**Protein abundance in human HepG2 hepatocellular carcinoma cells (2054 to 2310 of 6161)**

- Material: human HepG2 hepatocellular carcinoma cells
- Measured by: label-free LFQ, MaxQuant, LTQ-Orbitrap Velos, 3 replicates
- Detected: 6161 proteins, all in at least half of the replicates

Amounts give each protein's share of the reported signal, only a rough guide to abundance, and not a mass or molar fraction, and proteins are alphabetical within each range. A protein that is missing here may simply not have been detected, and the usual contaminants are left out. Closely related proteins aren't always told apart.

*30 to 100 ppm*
- Protein AAR2 homolog (AAR2)
- Abl interactor 1 (ABI1)
- Malonate--CoA ligase ACSF3, mitochondrial (ACSF3)
- Adenosine deaminase (ADA)
- Gamma-adducin (ADD3)
- Activity-dependent neuroprotector homeobox protein (ADNP)
- ADP-dependent glucokinase (ADPGK)
- ADP-ribosylhydrolase ARH3 (ADPRS)
- Aldehyde dehydrogenase family 16 member A1 (ALDH16A1)
- Cytosolic 10-formyltetrahydrofolate dehydrogenase (ALDH1L1)
- GDP-Man:Man(3)GlcNAc(2)-PP-Dol alpha-1,2-mannosyltransferase (ALG11)
- Anaphase-promoting complex subunit 1 (ANAPC1)
- Acidic leucine-rich nuclear phosphoprotein 32 family member E (ANP32E)
- AP-3 complex subunit mu-1 (AP3M1)
- Amyloid-beta precursor protein (APP)
- Arf-GAP with Rho-GAP domain, ANK repeat and PH domain-containing protein 1 (ARAP1)
- Rho guanine nucleotide exchange factor 7 (ARHGEF7)
- AT-rich interactive domain-containing protein 1A (ARID1A)
- E3 ubiquitin-protein ligase ARIH1 (ARIH1)
- Actin-related protein 2/3 complex subunit 1A (ARPC1A)
- Atlastin-2 (ATL2)
- V-type proton ATPase subunit G 1 (ATP6V1G1)
- ATP synthase mitochondrial F1 complex assembly factor 2 (ATPAF2)
- Beta-1,4-glucuronyltransferase 1 (B4GAT1)
- BAR/IMD domain-containing adapter protein 2 (BAIAP2)
- Pre-mRNA-splicing factor SPF27 (BCAS2)
- BH3-interacting domain death agonist (BID)
- Dual E2 ubiquitin-conjugating enzyme/E3 ubiquitin-protein ligase BIRC6 (BIRC6)
- Protein BRICK1 (BRK1)
- TATA-binding protein-associated factor 172 (BTAF1)
- Transcription factor BTF3 (BTF3)
- Calcium/calmodulin-dependent protein kinase type II subunit gamma (CAMK2G)
- Macrophage-capping protein (CAPG)
- Calcium-regulated heat-stable protein 1 (CARHSP1)
- Caspase-8 (CASP8)
- Membrane cofactor protein (CD46)
- Cell division cycle protein 16 homolog (CDC16)
- Parafibromin (CDC73)
- Cyclin-dependent kinase 5 (CDK5)
- Cyclin-dependent kinase 6 (CDK6)
- Phosphatidate cytidylyltransferase 2 (CDS2)
- Centromere protein F (CENPF)
- Charged multivesicular body protein 3 (CHMP3)
- CLIP-associating protein 1 (CLASP1)
- Mitochondrial disaggregase (CLPB)
- Cap-specific mRNA (nucleoside-2'-O-)-methyltransferase 1 (CMTR1)
- Conserved oligomeric Golgi complex subunit 8 (COG8)
- Procollagen galactosyltransferase 2 (COLGALT2)
- COMM domain-containing protein 9 (COMMD9)
- Cytochrome c oxidase assembly protein COX20, mitochondrial (COX20)
- Cystatin-B (CSTB)
- Cleavage stimulation factor subunit 1 (CSTF1)
- Beta-catenin-interacting protein 1 (CTNNBIP1)
- Lanosterol 14-alpha demethylase (CYP51A1)
- CYFIP-related Rac1 interactor B (CYRIB)
- DDB1- and CUL4-associated factor 1 (DCAF1)
- Probable ATP-dependent RNA helicase DDX49 (DDX49)
- Deoxyguanosine kinase, mitochondrial (DGUOK)
- Pre-mRNA-splicing factor ATP-dependent RNA helicase DHX16 (DHX16)
- ATP-dependent RNA helicase DHX29 (DHX29)
- ATP-dependent RNA helicase DHX8 (DHX8)
- Endoribonuclease Dicer (DICER1)
- Dedicator of cytokinesis protein 4 (DOCK4)
- Enhancer of mRNA-decapping protein 3 (EDC3)
- EF-hand domain-containing protein D2 (EFHD2)
- EH domain-containing protein 4 (EHD4)
- Translation initiation factor eIF2B subunit epsilon (EIF2B5)
- ER membrane protein complex subunit 3 (EMC3)
- Alpha-endosulfine (ENSA)
- General transcription and DNA repair factor IIH helicase/translocase subunit XPB (ERCC3)
- RNA-binding protein EWS (EWSR1)
- Constitutive coactivator of PPAR-gamma-like protein 1 (FAM120A)
- Protein FAM91A1 (FAM91A1)
- Fibrinogen-like protein 1 (FGL1)
- Peptidyl-prolyl cis-trans isomerase FKBP10 (FKBP10)
- FAD synthase (FLAD1)
- Tissue alpha-L-fucosidase (FUCA1)
- Galactokinase (GALK1)
- N-acetylgalactosamine-6-sulfatase (GALNS)
- Lysophospholipase D GDPD1 (GDPD1)
- Gamma-glutamylcyclotransferase (GGCT)
- GRB10-interacting GYF protein 2 (GIGYF2)
- GMP reductase 2 (GMPR2)
- Glucosamine-6-phosphate deaminase 2 (GNPDA2)
- Golgin subfamily A member 2 (GOLGA2)
- Golgi phosphoprotein 3-like (GOLPH3L)
- Golgi SNAP receptor complex member 1 (GOSR1)
- Glutathione peroxidase 1 (GPX1)
- Glutathione peroxidase 2 (GPX2)
- Glutathione synthetase (GSS)
- General transcription factor IIF subunit 1 (GTF2F1)
- GTP-binding protein 1 (GTPBP1)
- Histone H1.5 (H1-5)
- Very-long-chain (3R)-3-hydroxyacyl-CoA dehydratase 2 (HACD2)
- Heme-binding protein 2 (HEBP2)
- Heme oxygenase 1 (HMOX1)
- 17S U2 SnRNP complex component HTATSF1 (HTATSF1)
- Scaffold protein ILK (ILK)
- 2-hydroxyacyl-CoA lyase 2 (ILVBL)
- Inverted formin-2 (INF2)
- Inositol 1,4,5-trisphosphate-gated calcium channel ITPR3 (ITPR3)
- Serine beta-lactamase-like protein LACTB, mitochondrial (LACTB)
- Lysosome-associated membrane glycoprotein 1 (LAMP1)
- Delta(14)-sterol reductase LBR (LBR)
- LIM domain kinase 2 (LIMK2)
- Protein lin-28 homolog B (LIN28B)
- Lysosomal acid lipase/cholesteryl ester hydrolase (LIPA)
- Lipoma-preferred partner (LPP)
- Protein LZIC (LZIC)
- ADP-ribose glycohydrolase MACROD1 (MACROD1)
- Melanoma-associated antigen D2 (MAGED2)
- Mitochondrial antiviral-signaling protein (MAVS)
- Mediator of RNA polymerase II transcription subunit 23 (MED23)
- Protein MEMO1 (MEMO1)
- Methionine aminopeptidase 2 (METAP2)
- Melanoma inhibitory activity protein 2 (MIA2)
- MICOS complex subunit MIC13 (MICOS13)
- Mitochondrial pyruvate carrier 2 (MPC2)
- Large ribosomal subunit protein uL10m (MRPL10)
- Large ribosomal subunit protein uL15m (MRPL15)
- Large ribosomal subunit protein mL40 (MRPL40)
- Large ribosomal subunit protein mL42 (MRPL42)
- Large ribosomal subunit protein mL46 (MRPL46)
- Small ribosomal subunit protein uS10m (MRPS10)
- Small ribosomal subunit protein uS15m (MRPS15)
- Small ribosomal subunit protein uS17m (MRPS17)
- Small ribosomal subunit protein mS25 (MRPS25)
- RNA-binding protein Musashi homolog 2 (MSI2)
- Metastasis-associated protein MTA1 (MTA1)
- Alpha-soluble NSF attachment protein (NAPA)
- Nicastrin (NCSTN)
- Protein NDRG3 (NDRG3)
- NADH dehydrogenase [ubiquinone] 1 alpha subcomplex subunit 6 (NDUFA6)
- NADH dehydrogenase [ubiquinone] 1 alpha subcomplex assembly factor 2 (NDUFAF2)
- NADH dehydrogenase [ubiquinone] 1 alpha subcomplex assembly factor 4 (NDUFAF4)
- NADH dehydrogenase [ubiquinone] iron-sulfur protein 5 (NDUFS5)
- NADH dehydrogenase [ubiquinone] iron-sulfur protein 6, mitochondrial (NDUFS6)
- Sialidase-1 (NEU1)
- NHL repeat-containing protein 2 (NHLRC2)
- NIF3-like protein 1 (NIF3L1)
- NPC intracellular cholesterol transporter 1 (NPC1)
- 28S rRNA (cytosine-C(5))-methyltransferase (NSUN5)
- Cytosolic Fe-S cluster assembly factor NUBP2 (NUBP2)
- Origin recognition complex subunit 3 (ORC3)
- Oxysterol-binding protein-related protein 3 (OSBPL3)
- Osteoclast-stimulating factor 1 (OSTF1)
- Prolyl 3-hydroxylase 1 (P3H1)
- Alpha-parvin (PARVA)
- Programmed cell death protein 10 (PDCD10)
- Programmed cell death protein 4 (PDCD4)
- Programmed cell death protein 5 (PDCD5)
- Phosducin-like protein 3 (PDCL3)
- 2',5'-phosphodiesterase 12 (PDE12)
- Pyruvate dehydrogenase protein X component, mitochondrial (PDHX)
- PDZ and LIM domain protein 5 (PDLIM5)
- Prefoldin subunit 2 (PFDN2)
- Pyroglutamyl-peptidase 1 (PGPEP1)
- PHD finger-like domain-containing protein 5A (PHF5A)
- PH-interacting protein (PHIP)
- Phospholipase A-2-activating protein (PLAA)
- 5'-3' exonuclease PLD3 (PLD3)
- Procollagen-lysine,2-oxoglutarate 5-dioxygenase 1 (PLOD1)
- GDP-fucose protein O-fucosyltransferase 2 (POFUT2)
- Protein O-glucosyltransferase 3 (POGLUT3)
- DNA-directed RNA polymerases I, II, and III subunit RPABC3 (POLR2H)
- Serine/threonine-protein phosphatase 4 regulatory subunit 1 (PPP4R1)
- Guanine nucleotide-exchange factor SEC12 (PREB)
- Phosphoribosyl pyrophosphate synthase-associated protein 2 (PRPSAP2)
- Protein PRRC2A (PRRC2A)
- Protein PRRC2C (PRRC2C)
- PC4 and SFRS1-interacting protein (PSIP1)
- Polypyrimidine tract-binding protein 3 (PTBP3)
- Tyrosine-protein phosphatase non-receptor type 23 (PTPN23)
- Peptidyl-tRNA hydrolase 2, mitochondrial (PTRH2)
- Pumilio homolog 1 (PUM1)
- Ras-related protein Rab-11B (RAB11B/RAB11A)
- Ras-related protein Rab-18 (RAB18)
- Rap1 GTPase-GDP dissociation stimulator 1 (RAP1GDS1)
- Retinol dehydrogenase 11 (RDH11)
- Replication factor C subunit 1 (RFC1)
- Replication factor C subunit 3 (RFC3)
- Replication factor C subunit 4 (RFC4)
- Rho-related GTP-binding protein RhoB (RHOB)
- Rho-related GTP-binding protein RhoC (RHOC)
- Ribosomal oxygenase 2 (RIOX2)
- Regulator of microtubule dynamics protein 1 (RMDN1)
- E3 ubiquitin-protein ligase BRE1B (RNF40)
- RNA polymerase II-associated protein 3 (RPAP3)
- Ribonuclease P protein subunit p40 (RPP40)
- Ras-related protein R-Ras2 (RRAS2)
- Ribonucleoside-diphosphate reductase subunit M2 B (RRM2B)
- Ribosomal RNA-processing protein 8 (RRP8)
- Ras suppressor protein 1 (RSU1)
- Sacsin (SACS)
- Protein scribble homolog (SCRIB)
- Succinate dehydrogenase cytochrome b560 subunit, mitochondrial (SDHC)
- Protein transport protein Sec24B (SEC24B)
- Selenide, water dikinase 2 (SEPHS2)
- Splicing factor 3A subunit 2 (SF3A2)
- Shootin-1 (SHTN1)
- Superkiller complex protein 3 (SKIC3)
- Monocarboxylate transporter 4 (SLC16A3)
- Mitochondrial ornithine transporter 1 (SLC25A15)
- Mitochondrial glutamate carrier 1 (SLC25A22)
- Choline transporter-like protein 1 (SLC44A1)
- Kanadaptin (SLC4A1AP)
- Cationic amino acid transporter 2 (SLC7A2)
- Serine/threonine-protein kinase SMG1 (SMG1)
- Small nuclear ribonucleoprotein F (SNRPF)
- Sorting nexin-3 (SNX3)
- Nuclear autoantigen Sp-100 (SP100)
- Mitochondrial inner membrane m-AAA protease component paraplegin (SPG7)
- SPRY domain-containing protein 4 (SPRYD4)
- Serine/arginine repetitive matrix protein 2 (SRRM2)
- Stromal interaction molecule 1 (STIM1)
- STE20/SPS1-related proline-alanine-rich protein kinase (STK39)
- Syntaxin-binding protein 3 (STXBP3)
- ATP-dependent RNA helicase SUPV3L1, mitochondrial (SUPV3L1)
- Symplekin (SYMPK)
- Translational activator of cytochrome c oxidase 1 (TACO1)
- TRPM8 channel-associated factor 1 (TCAF1)
- Transcription elongation factor A protein 1 (TCEA1)
- Dimethyladenosine transferase 2, mitochondrial (TFB2M)
- Alpha-globin transcription factor CP2 (TFCP2)
- Mitochondrial import inner membrane translocase subunit Tim10 (TIMM10)
- Mitochondrial import inner membrane translocase subunit Tim23B (TIMM23B/TIMM23)
- Transmembrane 9 superfamily member 1 (TM9SF1)
- Transmembrane emp24 domain-containing protein 1 (TMED1)
- Transmembrane protein 70, mitochondrial (TMEM70)
- Thiol S-methyltransferase TMT1A (TMT1A)
- Mitochondrial import receptor subunit TOM5 homolog (TOMM5)
- Transformer-2 protein homolog beta (TRA2B)
- Translocating chain-associated membrane protein 1 (TRAM1)
- Zinc finger protein RFP (TRIM27)
- E3 ubiquitin-protein ligase TRIM33 (TRIM33)
- E3 ubiquitin-protein ligase TRIM71 (TRIM71)
- Pseudouridylate synthase TRUB1 (TRUB1)
- Thioredoxin domain-containing protein 17 (TXNDC17)
- Ubiquitin-like modifier-activating enzyme 5 (UBA5)
- Ubiquitin-associated protein 2-like (UBAP2L)
- Ubiquitin-conjugating enzyme E2 D3 (UBE2D3/UBE2D2)
- UBX domain-containing protein 1 (UBXN1)
- UDP-glucuronosyltransferase 2B7 (UGT2B7)
- E3 ubiquitin-protein ligase UHRF1 (UHRF1)
- U3 small nucleolar RNA-associated protein 25 homolog (UTP25)
- Protein VAC14 homolog (VAC14)
- Vacuolar protein sorting-associated protein 11 homolog (VPS11)
- Vacuolar protein sorting-associated protein 16 homolog (VPS16)
- Vacuolar protein-sorting-associated protein 25 (VPS25)
- WD repeat-containing protein 74 (WDR74)
- WD repeat-containing protein 82 (WDR82)
- Xylulose kinase (XYLB)
- Transcriptional coactivator YAP1 (YAP1)
- Y-box-binding protein 1 (YBX1)
- Synaptobrevin homolog YKT6 (YKT6)
- Zinc finger protein ZPR1 (ZPR1)
- Centromere/kinetochore protein zw10 homolog (ZW10)